**Toxoplasma gondii TGGT1_230520 – putative cyclophilin 1 [S7V2B3]**

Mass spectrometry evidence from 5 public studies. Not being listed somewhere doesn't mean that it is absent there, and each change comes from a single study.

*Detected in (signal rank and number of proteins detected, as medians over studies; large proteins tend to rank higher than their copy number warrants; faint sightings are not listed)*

- tachyzoites; rank 500 of 4400 (3 studies, 460 to 500)
- cultured cells; rank 470 of 2600 (1 study)

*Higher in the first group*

- cultured human cells; Toxoplasma gondii infection vs uninfected: quantified only in infected (n=6)